Vibrio natriegens proteome at 37 °C versus 20 °C without added salinity, first sampling point

Vibrio natriegens is a fast-growing salt-marsh bacterium being developed as a host for synthetic biology. Cultures were grown in bioreactors across a grid of temperatures and salinity levels, and cells were sampled at several time points. This comparison contrasts cultures at 37 °C with those at 20 °C, both at the lowest salinity level (S0), at the first sampling point.

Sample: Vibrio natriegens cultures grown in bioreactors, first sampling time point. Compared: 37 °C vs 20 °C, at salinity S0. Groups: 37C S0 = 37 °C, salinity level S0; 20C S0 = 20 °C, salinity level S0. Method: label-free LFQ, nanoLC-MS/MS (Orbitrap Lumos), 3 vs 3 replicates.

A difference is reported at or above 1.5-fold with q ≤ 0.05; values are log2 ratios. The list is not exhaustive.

Of 547 proteins tested, 22 were higher and 11 lower in “37C S0” than in “20C S0”.

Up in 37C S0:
grcA (Autonomous glycyl radical cofactor) [A0A1B1E9V4]: +5.7, q=0.001; htpG (Chaperone protein HtpG) [A0A1B1EAP5]: +4.8, q=9e-05; BA894_02475 (Periplasmic serine endoprotease DegP-like) [A0A1B1E9H8]: +4.3, q=0.0001; BA894_04930 (Isochorismate synthase) [A0A1B1EAP6]: +3.0, q=0.01; BA894_10605 (Aldehyde-alcohol dehydrogenase) [A0A1B1EDP0]: +2.7, q=0.001; BA894_04960 (Colicin I receptor) [A0A1B1EAR2]: +2.6, q=0.04; BA894_05570 (Formate acetyltransferase) [A0A1B1EB20]: +2.5, q=0.01; metE (5-methyltetrahydropteroyltriglutamate--homocysteine methyltransferase) [A0A1B1EDA0]: +2.4, q=0.001; BA894_16670 (Glutathione-dependent disulfide-bond oxidoreductase) [A0A1B1EH57]: +2.4, q=0.04; groL (60 kDa chaperonin) [A0A1B1EFN3]: +2.2, q=0.001; dnaK (Chaperone protein DnaK) [A0A1B1EA41]: +2.1, q=0.02; BA894_00080 (Quinone oxidoreductase) [A0A1B1E8X0]: +2.1, q=0.02; BA894_13730 (Aspartokinase) [A0A1B1EF89]: +1.9, q=0.04; asnS (Asparagine--tRNA ligase) [A0A1B1EGG8]: +1.5, q=0.02; BA894_02310 (Lipoprotein) [A0A1B1E9E3]: +1.4, q=0.02; leuA (2-isopropylmalate synthase) [A0A1B1E9B6]: +1.3, q=0.05; metAS (Homoserine O-succinyltransferase) [A0A1B1ECM7]: +1.3, q=0.05.

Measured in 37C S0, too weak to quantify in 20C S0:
groES (10 kDa chaperonin) [A0A1B1EI49]: 3/3 replicates; BA894_06765 (Uncharacterized protein) [A0A1B1EBR0]: 3/3 replicates; murA (UDP-N-acetylglucosamine 1-carboxyvinyltransferase) [A0A1B1EFW8]: 3/3 replicates; BA894_08645 (N-carbamoylputrescine amidase) [A0A1B1ECP1]: 3/3 replicates; BA894_03625 (Deacylase) [A0A1B1EAR1]: 3/3 replicates.

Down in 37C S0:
BA894_23990 (Cold-shock protein) [A0A1B1EL05]: -5.1, q=0.001; BA894_09475 (Peptidase) [A0A1B1ED39]: -2.9, q=0.01; BA894_20480 (Cold-shock protein) [A0A1B1EJ81]: -2.2, q=0.002; BA894_00705 (GTP-binding protein TypA) [A0A1B1E8J0]: -1.7, q=0.02.

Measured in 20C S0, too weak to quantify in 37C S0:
rhlE (ATP-dependent RNA helicase RhlE) [A0A1B1EHA8]: 3/3 replicates; BA894_03300 (Ferredoxin, 2Fe-2S type, ISC system) [A0A1B1EAK5]: 3/3 replicates; BA894_03280 (Iron-sulfur cluster assembly scaffold protein IscU) [A0A1B1E9W5]: 3/3 replicates; BA894_11300 (Flagellin) [A0A1B1EE36]: 3/3 replicates; BA894_04630 (Succinate dehydrogenase iron-sulfur subunit) [A0A1B1EAJ6]: 3/3 replicates; BA894_13195 (dITP/XTP pyrophosphatase) [A0A1B1EF11]: 3/3 replicates; BA894_03615 (Uncharacterized protein) [A0A1B1EA51]: 3/3 replicates.

Heat-shock chaperones and proteases (HtpG, DnaK, GroEL, the DegP-like periplasmic protease) are higher at 37 °C, while two cold-shock proteins are lower. Pyruvate formate-lyase, its spare-part radical protein GrcA and the bifunctional aldehyde-alcohol dehydrogenase also rise, which points to more fermentative metabolism in the warmer cultures, possibly linked to lower oxygen availability. Flagellin and iron-sulfur cluster assembly proteins (IscU and an ISC ferredoxin) were detected only at 20 °C.